== Human SH-SY5Y neuroblastoma cells after six days of retinoic acid in 3% serum versus undifferentiated cells in 10% serum (rows 1–218 of 1311) ==

SH-SY5Y neuroblastoma cells were treated for six days with all-trans retinoic acid in medium with serum lowered from 10% to 3%, and compared with undifferentiated cells kept in 10% serum. The comparison therefore combines the retinoic acid effect with serum reduction, which is often used to favour neuronal maturation and neurite growth.

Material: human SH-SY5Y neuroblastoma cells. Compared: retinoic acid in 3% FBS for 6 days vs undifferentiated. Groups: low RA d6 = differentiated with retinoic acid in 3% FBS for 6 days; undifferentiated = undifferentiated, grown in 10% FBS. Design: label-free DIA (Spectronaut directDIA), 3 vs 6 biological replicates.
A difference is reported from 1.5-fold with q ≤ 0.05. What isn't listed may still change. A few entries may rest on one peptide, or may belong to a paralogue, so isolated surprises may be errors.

Of 5666 proteins tested, 771 were higher and 540 lower in “low RA d6” than in “undifferentiated”.

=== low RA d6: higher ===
{"Gene": "CRABP2", "Accession": "P29373", "Fold": "23x", "Same direction in": "3/3"}
{"Gene": "NCAM2", "Accession": "O15394", "Fold": "22x", "Same direction in": "3/3"}
{"Gene": "IGF2", "Accession": "P01344", "Fold": "21x", "Same direction in": "3/3"}
{"Gene": "CHGB", "Accession": "P05060", "Fold": "15x", "Same direction in": "3/3"}
{"Gene": "NPTX2", "Accession": "P47972", "Fold": "15x", "Same direction in": "3/3"}
{"Gene": "SCG2", "Accession": "P13521", "Fold": "13x", "Same direction in": "3/3"}
{"Gene": "GDF10", "Accession": "P55107", "Fold": "13x", "Same direction in": "3/3"}
{"Gene": "GAL", "Accession": "P22466", "Fold": "11x", "Same direction in": "3/3"}
{"Gene": "MYADM", "Accession": "Q96S97", "Fold": "11x", "Same direction in": "2/2"}
{"Gene": "CTSH", "Accession": "P09668", "Fold": "11x", "Same direction in": "3/3"}
{"Gene": "UQCR10", "Accession": "Q9UDW1", "Fold": "11x", "Same direction in": "3/3"}
{"Gene": "GALNT6", "Accession": "Q8NCL4", "Fold": "10x", "Same direction in": "3/3"}
{"Gene": "MDK", "Accession": "P21741", "Fold": "10x", "Same direction in": "3/3"}
{"Gene": "CRISPLD1", "Accession": "Q9H336", "Fold": "10x", "Same direction in": "3/3"}
{"Gene": "SYT7", "Accession": "O43581", "Fold": "9.9x", "Same direction in": "3/3"}
{"Gene": "CNNM2", "Accession": "Q9H8M5", "Fold": "9.8x", "Same direction in": "3/3"}
{"Gene": "RET", "Accession": "P07949", "Fold": "9.5x", "Same direction in": "3/3"}
{"Gene": "CLU", "Accession": "P10909", "Fold": "8.8x", "Same direction in": "3/3"}
{"Gene": "SCG5", "Accession": "P05408", "Fold": "8.8x", "Same direction in": "3/3"}
{"Gene": "VGF", "Accession": "O15240", "Fold": "8.6x", "Same direction in": "3/3"}
{"Gene": "DACH1", "Accession": "Q9UI36", "Fold": "7.8x", "Same direction in": "3/3"}
{"Gene": "NR2F1", "Accession": "P10589", "Fold": "7.8x", "Same direction in": "3/3"}
{"Gene": "GNG8", "Accession": "Q9UK08", "Fold": "7.8x", "Same direction in": "3/3"}
{"Gene": "ASS1", "Accession": "P00966", "Fold": "7.7x", "Same direction in": "3/3"}
{"Gene": "XYLT1", "Accession": "Q86Y38", "Fold": "7.5x", "Same direction in": "3/3"}
{"Gene": "H2BC3", "Accession": "P33778", "Fold": "7.3x", "Same direction in": "2/2"}
{"Gene": "MGAT5", "Accession": "Q09328", "Fold": "7.2x", "Same direction in": "3/3"}
{"Gene": "GNG2", "Accession": "P59768", "Fold": "7.2x", "Same direction in": "3/3"}
{"Gene": "ITGA1", "Accession": "P56199", "Fold": "7.1x", "Same direction in": "3/3"}
{"Gene": "IGFBPL1", "Accession": "Q8WX77", "Fold": "7x", "Same direction in": "3/3"}
{"Gene": "NDUFA9", "Accession": "Q16795", "Fold": "6.7x", "Same direction in": "3/3"}
{"Gene": "PDZRN3", "Accession": "Q9UPQ7", "Fold": "6.4x", "Same direction in": "3/3"}
{"Gene": "NEBL", "Accession": "O76041", "Fold": "6.4x", "Same direction in": "3/3"}
{"Gene": "TMEM65", "Accession": "Q6PI78", "Fold": "6.2x", "Same direction in": "2/2"}
{"Gene": "APBB1", "Accession": "O00213", "Fold": "6.2x", "Same direction in": "3/3"}
{"Gene": "MFAP2", "Accession": "P55001", "Fold": "6.1x", "Same direction in": "3/3"}
{"Gene": "CEND1", "Accession": "Q8N111", "Fold": "6.1x", "Same direction in": "3/3"}
{"Gene": "PLGRKT", "Accession": "Q9HBL7", "Fold": "6.1x", "Same direction in": "3/3"}
{"Gene": "TRAV12-3", "Accession": "A0A0B4J271", "Fold": "6x", "Same direction in": "3/3"}
{"Gene": "DHRS7", "Accession": "Q9Y394", "Fold": "5.9x", "Same direction in": "3/3"}
{"Gene": "DKK3", "Accession": "Q9UBP4", "Fold": "5.9x", "Same direction in": "3/3"}
{"Gene": "SEC61G", "Accession": "P60059", "Fold": "5.9x", "Same direction in": "2/2"}
{"Gene": "PLAT", "Accession": "P00750", "Fold": "5.6x", "Same direction in": "3/3"}
{"Gene": "RAB27A", "Accession": "P51159", "Fold": "5.5x", "Same direction in": "3/3"}
{"Gene": "ADAMTS9", "Accession": "Q9P2N4", "Fold": "5.5x", "Same direction in": "3/3"}
{"Gene": "CNTNAP5", "Accession": "Q8WYK1", "Fold": "5.4x", "Same direction in": "3/3"}
{"Gene": "ARHGAP11A-SCG5", "Accession": "A0A8I5KS94", "Fold": "5.4x", "Same direction in": "3/3"}
{"Gene": "GATM", "Accession": "P50440", "Fold": "5.3x", "Same direction in": "3/3"}
{"Gene": "PRSS12", "Accession": "P56730", "Fold": "5.3x", "Same direction in": "3/3"}
{"Gene": "BCAP29", "Accession": "Q9UHQ4", "Fold": "5.3x", "Same direction in": "3/3"}
{"Gene": "ARMCX1", "Accession": "Q9P291", "Fold": "5.2x", "Same direction in": "2/2"}
{"Gene": "ECEL1", "Accession": "O95672", "Fold": "5.2x", "Same direction in": "3/3"}
{"Gene": "CDS2", "Accession": "O95674", "Fold": "5.2x", "Same direction in": "3/3"}
{"Gene": "B4GALNT1", "Accession": "Q00973", "Fold": "5.2x", "Same direction in": "3/3"}
{"Gene": "UQCRQ", "Accession": "O14949", "Fold": "5.2x", "Same direction in": "3/3"}
{"Gene": "PCOLCE", "Accession": "Q15113", "Fold": "5.2x", "Same direction in": "3/3"}
{"Gene": "ACTG1", "Accession": "K7EM38", "Fold": "5.1x", "Same direction in": "3/3"}
{"Gene": "ITGB5", "Accession": "P18084", "Fold": "5x", "Same direction in": "3/3"}
{"Gene": "CACNA2D2", "Accession": "Q9NY47", "Fold": "4.9x", "Same direction in": "3/3"}
{"Gene": "TPST1", "Accession": "O60507", "Fold": "4.9x", "Same direction in": "3/3"}
{"Gene": "PCSK1N", "Accession": "Q9UHG2", "Fold": "4.7x", "Same direction in": "3/3"}
{"Gene": "SPOCK1", "Accession": "Q08629", "Fold": "4.7x", "Same direction in": "2/2"}
{"Gene": "TIMP2", "Accession": "P16035", "Fold": "4.7x", "Same direction in": "3/3"}
{"Gene": "PRAF2", "Accession": "O60831", "Fold": "4.7x", "Same direction in": "3/3"}
{"Gene": "ARHGAP36", "Accession": "Q6ZRI8", "Fold": "4.6x", "Same direction in": "3/3"}
{"Gene": "CPE", "Accession": "P16870", "Fold": "4.5x", "Same direction in": "3/3"}
{"Gene": "NCOA7", "Accession": "Q8NI08", "Fold": "4.5x", "Same direction in": "3/3"}
{"Gene": "RAB27B", "Accession": "O00194", "Fold": "4.4x", "Same direction in": "2/2"}
{"Gene": "CYB5R1", "Accession": "Q9UHQ9", "Fold": "4.4x", "Same direction in": "3/3"}
{"Gene": "ARMCX2", "Accession": "Q7L311", "Fold": "4.4x", "Same direction in": "3/3"}
{"Gene": "NDUFB6", "Accession": "O95139", "Fold": "4.3x", "Same direction in": "2/2"}
{"Gene": "ATP5MJ", "Accession": "P56378", "Fold": "4.3x", "Same direction in": "2/2"}
{"Gene": "QSOX1", "Accession": "O00391", "Fold": "4.3x", "Same direction in": "2/2"}
{"Gene": "MCFD2", "Accession": "Q8NI22", "Fold": "4.2x", "Same direction in": "3/3"}
{"Gene": "MBOAT2", "Accession": "Q6ZWT7", "Fold": "4.2x", "Same direction in": "3/3"}
{"Gene": "CNP", "Accession": "P09543", "Fold": "4.2x", "Same direction in": "3/3"}
{"Gene": "RFTN1", "Accession": "Q14699", "Fold": "4.2x", "Same direction in": "3/3"}
{"Gene": "SNX19", "Accession": "Q92543", "Fold": "4.2x", "Same direction in": "2/2"}
{"Gene": "DHCR7", "Accession": "Q9UBM7", "Fold": "4.2x", "Same direction in": "3/3"}
{"Gene": "VIP", "Accession": "P01282", "Fold": "4.1x", "Same direction in": "3/3"}
{"Gene": "ADD3", "Accession": "Q9UEY8", "Fold": "4.1x", "Same direction in": "3/3"}
{"Gene": "SEC11C", "Accession": "Q9BY50", "Fold": "4.1x", "Same direction in": "3/3"}
{"Gene": "MAP6", "Accession": "Q96JE9", "Fold": "4.1x", "Same direction in": "3/3"}
{"Gene": "NAGA", "Accession": "P17050", "Fold": "4x", "Same direction in": "3/3"}
{"Gene": "TMX4", "Accession": "Q9H1E5", "Fold": "4x", "Same direction in": "3/3"}
{"Gene": "SLIT1", "Accession": "O75093", "Fold": "4x", "Same direction in": "3/3"}
{"Gene": "ACADS", "Accession": "P16219", "Fold": "4x", "Same direction in": "3/3"}
{"Gene": "EMILIN1", "Accession": "Q9Y6C2", "Fold": "4x", "Same direction in": "3/3"}
{"Gene": "ASL", "Accession": "P04424", "Fold": "3.9x", "Same direction in": "3/3"}
{"Gene": "GXYLT1", "Accession": "Q4G148", "Fold": "3.9x", "Same direction in": "2/2"}
{"Gene": "ELAPOR2", "Accession": "A8MWY0", "Fold": "3.9x", "Same direction in": "3/3"}
{"Gene": "JAGN1", "Accession": "Q8N5M9", "Fold": "3.9x", "Same direction in": "3/3"}
{"Gene": "SLC25A40", "Accession": "Q8TBP6", "Fold": "3.9x", "Same direction in": "3/3"}
{"Gene": "SCG3", "Accession": "Q8WXD2", "Fold": "3.9x", "Same direction in": "3/3"}
{"Gene": "DMAC2L", "Accession": "Q99766", "Fold": "3.9x", "Same direction in": "3/3"}
{"Gene": "ATP7A", "Accession": "Q04656", "Fold": "3.9x", "Same direction in": "3/3"}
{"Gene": "GDPD1", "Accession": "Q8N9F7", "Fold": "3.9x", "Same direction in": "2/2"}
{"Gene": "CCDC83", "Accession": "Q8IWF9", "Fold": "3.8x", "Same direction in": "3/3"}
{"Gene": "CTBS", "Accession": "Q01459", "Fold": "3.8x", "Same direction in": "3/3"}
{"Gene": "AGPAT5", "Accession": "Q9NUQ2", "Fold": "3.8x", "Same direction in": "3/3"}
{"Gene": "DHRS1", "Accession": "Q96LJ7", "Fold": "3.8x", "Same direction in": "3/3"}
{"Gene": "IDS", "Accession": "P22304", "Fold": "3.8x", "Same direction in": "3/3"}
{"Gene": "SLC18A1", "Accession": "P54219", "Fold": "3.8x", "Same direction in": "3/3"}
{"Gene": "CDIPT", "Accession": "O14735", "Fold": "3.8x", "Same direction in": "3/3"}
{"Gene": "HSD17B12", "Accession": "Q53GQ0", "Fold": "3.7x", "Same direction in": "3/3"}
{"Gene": "IGFBP4", "Accession": "P22692", "Fold": "3.7x", "Same direction in": "3/3"}
{"Gene": "STT3B", "Accession": "Q8TCJ2", "Fold": "3.7x", "Same direction in": "3/3"}
{"Gene": "PGS1", "Accession": "Q32NB8", "Fold": "3.7x", "Same direction in": "3/3"}
{"Gene": "FBLN1", "Accession": "P23142", "Fold": "3.7x", "Same direction in": "3/3"}

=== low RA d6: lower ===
{"Gene": "NAF1", "Accession": "Q96HR8", "Fold": "32x", "Same direction in": "2/2"}
{"Gene": "SLX9", "Accession": "Q9NSI2", "Fold": "12x", "Same direction in": "2/2"}
{"Gene": "TAGLN", "Accession": "Q01995", "Fold": "12x", "Same direction in": "3/3"}
{"Gene": "S100A4", "Accession": "P26447", "Fold": "9.2x", "Same direction in": "2/2"}
{"Gene": "S100A10", "Accession": "P60903", "Fold": "8.9x", "Same direction in": "2/2"}
{"Gene": "CFAP74", "Accession": "Q9C0B2", "Fold": "7.8x", "Same direction in": "2/2"}
{"Gene": "DOHH", "Accession": "Q9BU89", "Fold": "7.4x", "Same direction in": "2/2"}
{"Gene": "KCTD12", "Accession": "Q96CX2", "Fold": "7.3x", "Same direction in": "3/3"}
{"Gene": "RPF2", "Accession": "Q9H7B2", "Fold": "6.1x", "Same direction in": "2/2"}
{"Gene": "SELENOH", "Accession": "Q8IZQ5", "Fold": "6x", "Same direction in": "3/3"}
{"Gene": "NFYA", "Accession": "P23511", "Fold": "6x", "Same direction in": "2/2"}
{"Gene": "PYCR3", "Accession": "Q53H96", "Fold": "5.6x", "Same direction in": "3/3"}
{"Gene": "FTL", "Accession": "P02792", "Fold": "5.4x", "Same direction in": "2/2"}
{"Gene": "H2AC20/H2AC18", "Accession": "Q16777", "Fold": "5.4x", "Same direction in": "3/3"}
{"Gene": "NOL7", "Accession": "Q9UMY1", "Fold": "5.3x", "Same direction in": "3/3"}
{"Gene": "FEV", "Accession": "Q99581", "Fold": "4.9x", "Same direction in": "2/2"}
{"Gene": "REXO4", "Accession": "Q9GZR2", "Fold": "4.7x", "Same direction in": "2/2"}
{"Gene": "CEP128", "Accession": "Q6ZU80", "Fold": "4.7x", "Same direction in": "3/3"}
{"Gene": "ZBED1", "Accession": "O96006", "Fold": "4.6x", "Same direction in": "2/2"}
{"Gene": "GATA3", "Accession": "P23771", "Fold": "4.6x", "Same direction in": "3/3"}
{"Gene": "PLPP3", "Accession": "O14495", "Fold": "4.6x", "Same direction in": "2/2"}
{"Gene": "SIX3/SIX6", "Accession": "O95343", "Fold": "4.5x", "Same direction in": "3/3"}
{"Gene": "RSRC1", "Accession": "Q96IZ7", "Fold": "4.5x", "Same direction in": "3/3"}
{"Gene": "CCDC97", "Accession": "Q96F63", "Fold": "4.5x", "Same direction in": "3/3"}
{"Gene": "PRMT3", "Accession": "O60678", "Fold": "4.4x", "Same direction in": "3/3"}
{"Gene": "TMSB10", "Accession": "P63313", "Fold": "4.4x", "Same direction in": "3/3"}
{"Gene": "CBWD1", "Accession": "A0A087WTC0", "Fold": "4.3x", "Same direction in": "2/2"}
{"Gene": "VIM", "Accession": "P08670", "Fold": "4.2x", "Same direction in": "3/3"}
{"Gene": "TMSB15A/TMSB15B", "Accession": "P0CG34", "Fold": "4x", "Same direction in": "3/3"}
{"Gene": "ISOC1", "Accession": "Q96CN7", "Fold": "4x", "Same direction in": "3/3"}
{"Gene": "RWDD1", "Accession": "Q9H446", "Fold": "3.9x", "Same direction in": "2/2"}
{"Gene": "THBS1", "Accession": "P07996", "Fold": "3.9x", "Same direction in": "2/2"}
{"Gene": "COL15A1", "Accession": "P39059", "Fold": "3.8x", "Same direction in": "2/2"}
{"Gene": "RPS24", "Accession": "P62847", "Fold": "3.8x", "Same direction in": "3/3"}
{"Gene": "BTF3L4", "Accession": "Q96K17", "Fold": "3.8x", "Same direction in": "3/3"}
{"Gene": "ASNS", "Accession": "P08243", "Fold": "3.8x", "Same direction in": "3/3"}
{"Gene": "TMEM102", "Accession": "Q8N9M5", "Fold": "3.7x", "Same direction in": "2/2"}
{"Gene": "RRM1", "Accession": "P23921", "Fold": "3.7x", "Same direction in": "3/3"}
{"Gene": "RNF181", "Accession": "Q9P0P0", "Fold": "3.7x", "Same direction in": "2/2"}
{"Gene": "AATF", "Accession": "Q9NY61", "Fold": "3.5x", "Same direction in": "3/3"}
{"Gene": "S100A11", "Accession": "P31949", "Fold": "3.5x", "Same direction in": "3/3"}
{"Gene": "KALRN", "Accession": "O60229", "Fold": "3.4x", "Same direction in": "3/3"}
{"Gene": "SDC2", "Accession": "P34741", "Fold": "3.4x", "Same direction in": "3/3"}
{"Gene": "TJP2", "Accession": "Q9UDY2", "Fold": "3.3x", "Same direction in": "3/3"}
{"Gene": "ACTR5", "Accession": "Q9H9F9", "Fold": "3.3x", "Same direction in": "2/2"}
{"Gene": "ACTA2", "Accession": "P62736", "Fold": "3.3x", "Same direction in": "3/3"}
{"Gene": "KTI12", "Accession": "Q96EK9", "Fold": "3.2x", "Same direction in": "2/2"}
{"Gene": "UBP1", "Accession": "Q9NZI7", "Fold": "3.1x", "Same direction in": "2/2"}
{"Gene": "GPX4", "Accession": "P36969", "Fold": "3.1x", "Same direction in": "3/3"}
{"Gene": "GNG5", "Accession": "P63218", "Fold": "3.1x", "Same direction in": "3/3"}
{"Gene": "NUDT4B/NUDT4", "Accession": "A0A024RBG1", "Fold": "3x", "Same direction in": "3/3"}
{"Gene": "GNG10", "Accession": "P50151", "Fold": "3x", "Same direction in": "2/2"}
{"Gene": "NPM3", "Accession": "O75607", "Fold": "3x", "Same direction in": "3/3"}
{"Gene": "SLC6A6", "Accession": "P31641", "Fold": "3x", "Same direction in": "2/2"}
{"Gene": "KLHDC2", "Accession": "Q9Y2U9", "Fold": "2.9x", "Same direction in": "2/2"}
{"Gene": "METAP2", "Accession": "P50579", "Fold": "2.9x", "Same direction in": "3/3"}
{"Gene": "AHNAK", "Accession": "Q09666", "Fold": "2.9x", "Same direction in": "3/3"}
{"Gene": "GPATCH4", "Accession": "Q5T3I0", "Fold": "2.9x", "Same direction in": "3/3"}
{"Gene": "SNAP23", "Accession": "O00161", "Fold": "2.9x", "Same direction in": "3/3"}
{"Gene": "GNG4", "Accession": "P50150", "Fold": "2.8x", "Same direction in": "3/3"}
{"Gene": "NRCAM", "Accession": "Q92823", "Fold": "2.8x", "Same direction in": "3/3"}
{"Gene": "NOP10", "Accession": "Q9NPE3", "Fold": "2.8x", "Same direction in": "3/3"}
{"Gene": "ADISSP", "Accession": "Q9GZN8", "Fold": "2.8x", "Same direction in": "3/3"}
{"Gene": "PDE3A", "Accession": "Q14432", "Fold": "2.8x", "Same direction in": "3/3"}
{"Gene": "PPP1R14B", "Accession": "Q96C90", "Fold": "2.7x", "Same direction in": "3/3"}
{"Gene": "DNAAF5", "Accession": "Q86Y56", "Fold": "2.7x", "Same direction in": "3/3"}
{"Gene": "RRP15", "Accession": "Q9Y3B9", "Fold": "2.7x", "Same direction in": "3/3"}
{"Gene": "MSRB2", "Accession": "Q9Y3D2", "Fold": "2.7x", "Same direction in": "3/3"}
{"Gene": "RRP1B", "Accession": "Q14684", "Fold": "2.7x", "Same direction in": "3/3"}
{"Gene": "RSL1D1", "Accession": "O76021", "Fold": "2.7x", "Same direction in": "3/3"}
{"Gene": "CRTC2", "Accession": "Q53ET0", "Fold": "2.7x", "Same direction in": "2/2"}
{"Gene": "NOLC1", "Accession": "Q14978", "Fold": "2.7x", "Same direction in": "3/3"}
{"Gene": "PDLIM1", "Accession": "O00151", "Fold": "2.6x", "Same direction in": "3/3"}
{"Gene": "RPL39/RPL39P5", "Accession": "P62891", "Fold": "2.6x", "Same direction in": "3/3"}
{"Gene": "C11orf98", "Accession": "E9PRG8", "Fold": "2.6x", "Same direction in": "3/3"}
{"Gene": "RIOK1", "Accession": "Q9BRS2", "Fold": "2.6x", "Same direction in": "2/2"}
{"Gene": "TPM2", "Accession": "A7XZE4", "Fold": "2.6x", "Same direction in": "3/3"}
{"Gene": "MAP1LC3B2/MAP1LC3B", "Accession": "A6NCE7", "Fold": "2.6x", "Same direction in": "2/2"}
{"Gene": "MTHFD2", "Accession": "P13995", "Fold": "2.6x", "Same direction in": "3/3"}
{"Gene": "PRKAR1A", "Accession": "P10644", "Fold": "2.5x", "Same direction in": "3/3"}
{"Gene": "RPL36AL", "Accession": "Q969Q0", "Fold": "2.5x", "Same direction in": "3/3"}
{"Gene": "SYPL1", "Accession": "Q16563", "Fold": "2.5x", "Same direction in": "3/3"}
{"Gene": "GPATCH2", "Accession": "Q9NW75", "Fold": "2.5x", "Same direction in": "3/3"}
{"Gene": "KPTN", "Accession": "Q9Y664", "Fold": "2.5x", "Same direction in": "3/3"}
{"Gene": "COL1A1", "Accession": "P02452", "Fold": "2.5x", "Same direction in": "3/3"}
{"Gene": "DDX18", "Accession": "Q9NVP1", "Fold": "2.5x", "Same direction in": "3/3"}
{"Gene": "ARMC6", "Accession": "Q6NXE6", "Fold": "2.5x", "Same direction in": "3/3"}
{"Gene": "MAK16", "Accession": "Q9BXY0", "Fold": "2.5x", "Same direction in": "3/3"}
{"Gene": "LLPH", "Accession": "Q9BRT6", "Fold": "2.5x", "Same direction in": "3/3"}
{"Gene": "ELMO1", "Accession": "Q92556", "Fold": "2.5x", "Same direction in": "3/3"}
{"Gene": "VSNL1", "Accession": "P62760", "Fold": "2.4x", "Same direction in": "3/3"}
{"Gene": "NRP1", "Accession": "O14786", "Fold": "2.4x", "Same direction in": "2/2"}
{"Gene": "EIF4EBP1", "Accession": "Q13541", "Fold": "2.4x", "Same direction in": "3/3"}
{"Gene": "EIF4E2", "Accession": "O60573", "Fold": "2.4x", "Same direction in": "3/3"}
{"Gene": "PJA2", "Accession": "O43164", "Fold": "2.4x", "Same direction in": "3/3"}
{"Gene": "CEP44", "Accession": "Q9C0F1", "Fold": "2.4x", "Same direction in": "3/3"}
{"Gene": "KCTD1", "Accession": "Q719H9", "Fold": "2.4x", "Same direction in": "2/2"}
{"Gene": "WDR4", "Accession": "P57081", "Fold": "2.4x", "Same direction in": "3/3"}
{"Gene": "BICD2", "Accession": "Q8TD16", "Fold": "2.4x", "Same direction in": "3/3"}
{"Gene": "MT-ATP8", "Accession": "P03928", "Fold": "2.4x", "Same direction in": "3/3"}
{"Gene": "CALD1", "Accession": "E7EX44", "Fold": "2.4x", "Same direction in": "3/3"}
{"Gene": "ESF1", "Accession": "Q9H501", "Fold": "2.4x", "Same direction in": "3/3"}
{"Gene": "SLC39A14", "Accession": "Q15043", "Fold": "2.4x", "Same direction in": "3/3"}
{"Gene": "CLNS1A", "Accession": "P54105", "Fold": "2.4x", "Same direction in": "3/3"}
{"Gene": "NOP16", "Accession": "Q9Y3C1", "Fold": "2.3x", "Same direction in": "3/3"}
{"Gene": "RMI1", "Accession": "Q9H9A7", "Fold": "2.3x", "Same direction in": "3/3"}
{"Gene": "PTPRB", "Accession": "P23467", "Fold": "2.3x", "Same direction in": "3/3"}
{"Gene": "G3BP1", "Accession": "Q13283", "Fold": "2.3x", "Same direction in": "3/3"}
{"Gene": "GAREM1", "Accession": "Q9H706", "Fold": "2.3x", "Same direction in": "3/3"}

Retinoic acid targets CRABP2 and RET rise together with NCAM2, IGF2, neuronal pentraxin-2 and secretogranins. Vimentin, transgelin, S100A4 and S100A10, markers associated with the flat S-type cells of this line, are lower, as are several nucleolar ribosome biogenesis proteins.